**pvdL (PvdL), Pseudomonas aeruginosa [Q9I157]**

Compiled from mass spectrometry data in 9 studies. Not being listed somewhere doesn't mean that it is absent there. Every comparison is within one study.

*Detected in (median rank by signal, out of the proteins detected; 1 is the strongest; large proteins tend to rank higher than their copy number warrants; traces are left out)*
* pellicle biofilm  rank 820 of 1800 (1 study)
* cultured cells  rank 1100 of 2600 (9 studies, middle half 790 to 1600)
* intracellular in epithelial cells (Pseudomonas aeruginosa with Homo sapiens)  rank 1600 of 4200 (1 study)
* cultured cells (Pseudomonas aeruginosa with Pseudomonas phage phiKZ)  rank 1700 of 3300 (1 study)

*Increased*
* nutrient-replete growth vs 48 h nitrogen starvation [Pseudomonas aeruginosa UCBPP-PA14 cells in MOPS minimal medium]: 25-fold (n=4)

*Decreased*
* 24 h carbon starvation (after nitrogen starvation) vs 48 h nitrogen starvation [Pseudomonas aeruginosa UCBPP-PA14 cells in MOPS minimal medium]: 2.5-fold (n=4)